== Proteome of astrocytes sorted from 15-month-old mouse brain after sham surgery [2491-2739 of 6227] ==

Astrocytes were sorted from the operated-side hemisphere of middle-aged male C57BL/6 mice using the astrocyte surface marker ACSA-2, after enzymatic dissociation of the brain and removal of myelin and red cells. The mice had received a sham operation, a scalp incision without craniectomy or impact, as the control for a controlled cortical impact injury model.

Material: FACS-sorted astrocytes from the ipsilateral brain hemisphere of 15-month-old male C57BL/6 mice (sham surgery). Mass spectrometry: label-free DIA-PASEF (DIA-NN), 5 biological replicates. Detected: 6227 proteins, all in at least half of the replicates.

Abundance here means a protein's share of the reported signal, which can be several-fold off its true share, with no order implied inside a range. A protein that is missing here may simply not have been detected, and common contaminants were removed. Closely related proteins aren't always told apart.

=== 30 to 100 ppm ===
symbol	protein_name
Aaas	Aladin
Aak1	AP2-associated protein kinase 1
Abcb7	Iron-sulfur clusters transporter ABCB7, mitochondrial
Acot8	Acyl-coenzyme A thioesterase 8
Adgrg1	Adhesion G-protein coupled receptor G1
Adpgk	ADP-dependent glucokinase
Adsl	Adenylosuccinate lyase
Akr1e2	1,5-anhydro-D-fructose reductase
Alad	Delta-aminolevulinic acid dehydratase
Anln	Anillin
Anxa1	Annexin A1
Apeh	Acylamino-acid-releasing enzyme
Arid1a	AT-rich interactive domain-containing protein 1A
Arl1	ADP-ribosylation factor-like protein 1
Armc10	Armadillo repeat-containing protein 10
Arpc5l	Actin-related protein 2/3 complex subunit 5-like protein
Arr3	Arrestin-C
Atp6v0a2	V-type proton ATPase 116 kDa subunit a 2
Atp8a1	Phospholipid-transporting ATPase IA
Atxn2	Ataxin-2
Bcas3	BCAS3 microtubule associated cell migration factor
Bcl2l1	Bcl-2-like protein 1
Bicd1	Protein bicaudal D homolog 1
Borcs8	BLOC-1-related complex subunit 8
Cad	Multifunctional protein CAD
Cadm1	Cell adhesion molecule 1
Cadps	Calcium-dependent secretion activator 1
Cdc26	Anaphase-promoting complex subunit CDC26
Cep89	Centrosomal protein of 89 kDa
Cetn3	Centrin-3
Cfap20	Cilia- and flagella-associated protein 20
Cggbp1	CGG triplet repeat-binding protein 1
Chid1	Chitinase domain-containing protein 1
Chmp1a	Charged multivesicular body protein 1a
Chmp3	Charged multivesicular body protein 3
Cldn11	Claudin-11
Clpb	Mitochondrial disaggregase
Coasy	Bifunctional coenzyme A synthase
Commd10	COMM domain-containing protein 10
Commd3	COMM domain-containing protein 3
Commd9	COMM domain-containing protein 9
Cope	Coatomer subunit epsilon
Coq5	2-methoxy-6-polyprenyl-1,4-benzoquinol methylase, mitochondrial
Coro1c	Coronin-1C
Coro7	Coronin-7
Cpne6	Copine-6
Csl	Citrate synthase
Cstf2t	Cleavage stimulation factor subunit 2 tau variant
Ctbp2	C-terminal-binding protein 2
Ctbs	Di-N-acetylchitobiase
Cul4b	Cullin-4B
Cyp46a1	Cholesterol 24-hydroxylase
Daam2	Disheveled-associated activator of morphogenesis 2
Dennd10	DENN domain-containing protein 10
Desi1	Desumoylating isopeptidase 1
Dnajb1	DnaJ homolog subfamily B member 1
Dnajc11	DnaJ homolog subfamily C member 11
Dnajc24	DnaJ homolog subfamily C member 24
Dpp3	Dipeptidyl peptidase 3
Dpp7	Dipeptidyl peptidase 2
Edf1	Endothelial differentiation-related factor 1
Ehd1	EH domain-containing protein 1
Eif2b5	Translation initiation factor eIF2B subunit epsilon
Eif4e	Eukaryotic translation initiation factor 4E
Eif4g1	Eukaryotic translation initiation factor 4 gamma 1
Eml1	Echinoderm microtubule-associated protein-like 1
Eps8	Epidermal growth factor receptor kinase substrate 8
Ergic3	Endoplasmic reticulum-Golgi intermediate compartment protein 3
Etf1	Eukaryotic peptide chain release factor subunit 1
Fam107a	Actin-associated protein FAM107A
Farsb	Phenylalanine--tRNA ligase beta subunit
Gab1	GRB2-associated-binding protein 1
Gabbr1	Gamma-aminobutyric acid type B receptor subunit 1
Ghitm	Growth hormone-inducible transmembrane protein
Git1	ARF GTPase-activating protein GIT1
Glipr2	Golgi-associated plant pathogenesis-related protein 1
Glrx	Glutaredoxin-1
Gnai3	Guanine nucleotide-binding protein G(i) subunit alpha-3
Golga1	Golgin subfamily A member 1
Golim4	Golgi integral membrane protein 4
Gpx1	Glutathione peroxidase 1
Gsk3b	Glycogen synthase kinase-3 beta
Gtf3c4	General transcription factor 3C polypeptide 4
Guk1	Guanylate kinase
Hbs1l	HBS1-like protein
Hspa12a	Heat shock 70 kDa protein 12A
Hspb8	Heat shock protein beta-8
Huwe1	E3 ubiquitin-protein ligase HUWE1
Iba57	Iron-sulfur cluster assembly factor IBA57, mitochondrial
Ift140	Intraflagellar transport protein 140 homolog
Ift43	Intraflagellar transport protein 43 homolog
Impdh2	Inosine-5'-monophosphate dehydrogenase 2
Isoc1	Isochorismatase domain-containing protein 1
Itfg1	T-cell immunomodulatory protein
Itga7	Integrin alpha-7
Kif13b	Kinesin family member 13B
Kif16b	Kinesin-like protein KIF16B
Lclat1	Lysocardiolipin acyltransferase 1
Lmcd1	LIM and cysteine-rich domains protein 1
Lnpk	Endoplasmic reticulum junction formation protein lunapark
Lpp	Lipoma-preferred partner homolog
Lsm14a	Protein LSM14 homolog A
Luzp2	Leucine zipper protein 2
Mad2l1	Mitotic spindle assembly checkpoint protein MAD2A
Man2b1	Lysosomal alpha-mannosidase
Man2b2	Epididymis-specific alpha-mannosidase
Mblac2	Acyl-coenzyme A thioesterase MBLAC2
Med10	Mediator of RNA polymerase II transcription subunit 10
Mkrn2	E3 ubiquitin-protein ligase makorin-2
Mlc1	Membrane protein MLC1
Mlycd	Malonyl-CoA decarboxylase, mitochondrial
Mnat1	CDK-activating kinase assembly factor MAT1
Mob1b/Mob1a	MOB kinase activator 1B
Mpp1	55 kDa erythrocyte membrane protein
Mrpl38	Large ribosomal subunit protein mL38
Mrps2	Small ribosomal subunit protein uS2m
Mrps7	Small ribosomal subunit protein uS7m
Mrps9	Small ribosomal subunit protein uS9m
Msra	Mitochondrial peptide methionine sulfoxide reductase
Mxra7	Matrix-remodeling-associated protein 7
Myo18a	Unconventional myosin-XVIIIa
Naa50	N-alpha-acetyltransferase 50
Ncdn	Neurochondrin
Ncoa5	Nuclear receptor coactivator 5
Ndufaf1	Complex I intermediate-associated protein 30, mitochondrial
Nhlrc3	NHL repeat-containing protein 3
Nol3	Nucleolar protein 3
Nova1	RNA-binding protein Nova-1
Npepl1	Probable aminopeptidase NPEPL1
Nt5c2	Cytosolic purine 5'-nucleotidase
Nt5c3b	7-methylguanosine phosphate-specific 5'-nucleotidase
Nt5m	5'(3')-deoxyribonucleotidase, mitochondrial
Nufip2	FMR1-interacting protein NUFIP2
Opcml	Opioid binding protein/cell adhesion molecule-like
Ostf1	Osteoclast-stimulating factor 1
Oxsm	3-oxoacyl-[acyl-carrier-protein] synthase, mitochondrial
Oxsr1	Serine/threonine-protein kinase OSR1
Pafah1b2	Platelet-activating factor acetylhydrolase IB subunit alpha2
Papss1	Bifunctional 3'-phosphoadenosine 5'-phosphosulfate synthase 1
Pdcd10	Programmed cell death protein 10
Pde4dip	Myomegalin
Pdk3	[Pyruvate dehydrogenase (acetyl-transferring)] kinase isozyme 3, mitochondrial
Pdlim1	PDZ and LIM domain protein 1
Pdxdc1	Pyridoxal-dependent decarboxylase domain-containing protein 1
Pepd	Xaa-Pro dipeptidase
Pgrmc2	Membrane-associated progesterone receptor component 2
Pip4k2c	Phosphatidylinositol 5-phosphate 4-kinase type-2 gamma
Pld2	Phospholipase D2
Plekho2	Pleckstrin homology domain-containing family O member 2
Pnpla7	Patatin-like phospholipase domain-containing protein 7
Poldip3	Polymerase delta-interacting protein 3
Polr1d	DNA-directed RNA polymerases I and III subunit RPAC2
Polr2b	DNA-directed RNA polymerase II subunit RPB2
Polr2d	DNA-directed RNA polymerase II subunit RPB4
Polr2h	DNA-directed RNA polymerases I, II, and III subunit RPABC3
Pou3f3	POU domain, class 3, transcription factor 3
Ppil3	Peptidyl-prolyl cis-trans isomerase-like 3
Ppp2r5d	Serine/threonine-protein phosphatase 2A 56 kDa regulatory subunit
Ppp3cb	Serine/threonine-protein phosphatase 2B catalytic subunit beta isoform
Prkar2b	cAMP-dependent protein kinase type II-beta regulatory subunit
Prkcb	Protein kinase C beta type
Prpf4	U4/U6 small nuclear ribonucleoprotein Prp4
Psme3ip1	PSME3-interacting protein
Ptrh2	Peptidyl-tRNA hydrolase 2, mitochondrial
Ptrhd1	Putative peptidyl-tRNA hydrolase PTRHD1
Q8VE95	UPF0598 protein C8orf82 homolog
Rab24	Ras-related protein Rab-24
Rab8b	Ras-related protein Rab-8B
Rabggta	Geranylgeranyl transferase type-2 subunit alpha
Rae1	mRNA export factor
Rap2c	Ras-related protein Rap-2c
Rassf2	Ras association domain-containing protein 2
Rbm10	RNA-binding protein 10
Rbm22	Pre-mRNA-splicing factor RBM22
Rfc2	Replication factor C subunit 2
Rhot1	Mitochondrial Rho GTPase 1
Rmnd5a	E3 ubiquitin-protein ligase RMND5A
Rnf2	E3 ubiquitin-protein ligase RING2
Rpp30	Ribonuclease P protein subunit p30
Rps17	Small ribosomal subunit protein eS17
Rsph4a	Radial spoke head protein 4 homolog A
Samhd1	Deoxynucleoside triphosphate triphosphohydrolase SAMHD1
Sar1b	Small COPII coat GTPase SAR1B
Sart1	U4/U6.U5 tri-snRNP-associated protein 1
Sash1	SAM and SH3 domain-containing protein 1
Sat2	Thialysine N-epsilon-acetyltransferase
Scfd1	Sec1 family domain-containing protein 1
Scly	Selenocysteine lyase
Sco1	Protein SCO1 homolog, mitochondrial
Sec24c	SEC24 homolog C, COPII coat complex component
Sel1l	Protein sel-1 homolog 1
Selenos	Selenoprotein S
Sgip1	SH3-containing GRB2-like protein 3-interacting protein 1
Slc13a3	Na(+)/dicarboxylate cotransporter 3
Slc14a1	Urea transporter 1
Slc15a2	Solute carrier family 15 member 2
Slc25a13	Electrogenic aspartate/glutamate antiporter SLC25A13, mitochondrial
Smpd2	Sphingomyelin phosphodiesterase 2
Snap47	Synaptosomal-associated protein 47
Snrpb2	U2 small nuclear ribonucleoprotein B''
Sntb1	Beta-1-syntrophin
Snx9	Sorting nexin-9
Sorbs2	Sorbin and SH3 domain-containing protein 2
Sord	Sorbitol dehydrogenase
Sorl1	Sortilin-related receptor
Spa17	Sperm surface protein Sp17
Srek1	Splicing regulatory glutamine/lysine-rich protein 1
Stag2	Cohesin subunit SA-2
Stat1	Signal transducer and activator of transcription 1
Stk24	Serine/threonine-protein kinase 24
Stub1	E3 ubiquitin-protein ligase CHIP
Stx5	Syntaxin-5
Sugct	Succinyl-CoA:glutarate CoA-transferase
Supt5h	Transcription elongation factor SPT5
Sybu	Syntabulin
Sypl1	Synaptophysin-like protein 1
Tcirg1	V-type proton ATPase subunit a
Tcof1	Treacle protein
Terf2ip	Telomeric repeat-binding factor 2-interacting protein 1
Tex264	Testis-expressed protein 264 homolog
Timm29	Mitochondrial import inner membrane translocase subunit Tim29
Tmcc1	Transmembrane and coiled-coil domains protein 1
Tmem87a	Transmembrane protein 87A
Tom1l1	TOM1-like protein 1
Tomm20	Mitochondrial import receptor subunit TOM20 homolog
Tomm34	Mitochondrial import receptor subunit TOM34
Tpp2	Tripeptidyl-peptidase 2
Trappc4	Trafficking protein particle complex subunit 4
Trps1	Zinc finger transcription factor Trps1
Tsc22d3	TSC22 domain family protein 3
Ttll12	Tubulin--tyrosine ligase-like protein 12
Tubg2	Tubulin gamma-2 chain
Uba5	Ubiquitin-like modifier-activating enzyme 5
Ubl3	Ubiquitin-like protein 3
Ubxn2b	UBX domain-containing protein 2B
Urod	Uroporphyrinogen decarboxylase
Usp7	Ubiquitin carboxyl-terminal hydrolase 7
Vps4a	Vacuolar protein sorting-associated protein 4A
Vti1b	Vesicle transport through interaction with t-SNAREs homolog 1B
Wars2	Tryptophan--tRNA ligase, mitochondrial
Washc4	WASH complex subunit 4
Wdr82	WD repeat-containing protein 82
Wwox	WW domain-containing oxidoreductase
Xpr1	Solute carrier family 53 member 1
Yap1	Transcriptional coactivator YAP1
Ybx1	Y-box-binding protein 1
Yipf4	Protein YIPF4
Zeb2	Zinc finger E-box-binding homeobox 2
Zpr1	Zinc finger protein ZPR1